== Bos taurus SERPINC1 (Antithrombin-III) [P41361] ==

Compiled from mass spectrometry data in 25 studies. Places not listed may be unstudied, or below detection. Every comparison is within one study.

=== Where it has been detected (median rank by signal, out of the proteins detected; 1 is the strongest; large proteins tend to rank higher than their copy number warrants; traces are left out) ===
• blood serum	#22 of 400 (1 study)
• blood plasma	#34 of 180 (1 study)
• anterior pituitary	#170 of 3800 (1 study)
• milk (Bos mutus with Bos taurus)	#77 of 410 (1 study)
• corpus luteum	#170 of 1700 (1 study)
• milk	#96 of 410 (2 studies, 82 to 110)
• rumen wall	#120 of 560 (1 study)
• cottage cheese (microbial community with Bos taurus)	#130 of 700 (1 study)
• kidney	#370 of 5200 (1 study)
• vitreous humor	#180 of 1200 (1 study)
• testis	#360 of 4400 (1 study)
• yogurt (microbial community with Bos taurus)	#140 of 580 (1 study)
• liver	#170 of 720 (1 study)
• arcuate nucleus	#500 of 4300 (1 study)
• rumen epithelium	#450 of 3000 (1 study)
• sour cream (microbial community with Bos taurus)	#180 of 400 (1 study)
• kefir (microbial community with Bos taurus)	#200 of 390 (1 study)
• Brie cheese (microbial community with Bos taurus)	#380 of 1400 (1 study)
• submandibular gland	#660 of 3100 (1 study)
• skeletal muscle	#480 of 940 (1 study)
• longissimus thoracis muscle	#400 of 600 (1 study)
• embryo	#670 of 1700 (1 study)
• cumulus cells	#1000 of 2100 (1 study)

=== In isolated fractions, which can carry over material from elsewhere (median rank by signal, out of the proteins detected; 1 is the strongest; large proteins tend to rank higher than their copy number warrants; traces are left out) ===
• blood serum, filter-retained particles	#3 of 1100 (1 study)
• fetal bovine serum, small extracellular vesicles	#14 of 800 (1 study)
• bone, guanidine HCl extract	#32 of 620 (1 study)
• bone, hydroxylamine extract	#33 of 410 (1 study)
• bone, hydroxylamine extract of residue	#36 of 290 (1 study)
• ovarian medulla, decellularized extracellular matrix	#220 of 2200 (1 study)
• infant formula, extracellular vesicles	#110 of 480 (1 study)
• ovarian cortex, decellularized extracellular matrix	#240 of 1900 (1 study)
• oviduct, decellularized extracellular matrix	#270 of 2500 (1 study)
• uterine fluid, extracellular vesicles	#260 of 1600 (2 studies, 210 to 300)
• endometrium, decellularized extracellular matrix	#370 of 1900 (1 study)

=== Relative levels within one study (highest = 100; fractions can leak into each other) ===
• ovarian medulla decellularized extracellular matrix 100, ovarian cortex decellularized extracellular matrix 81, oviduct decellularized extracellular matrix 69, endometrium decellularized extracellular matrix 44

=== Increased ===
• corpus luteum of German Fleckvieh dairy cows | pregnancy month >7 vs month 1-2 | 1.7-fold (n=8)

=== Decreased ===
• blood serum of dairy cows | subclinical mastitis vs healthy | 1.3-fold (n=10)
• blood serum of dairy cows | clinical mastitis vs healthy | 1.4-fold (n=10)
• small extracellular vesicles isolated by ultracentrifugation from foetal bovine serum | heat inactivation after EV depletion vs heat inactivation before EV depletion | 2.5-fold (n=3)

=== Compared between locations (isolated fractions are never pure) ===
• Bos taurus decellularized extracellular matrix | endometrium vs oviduct | 1.6-fold lower (n=10)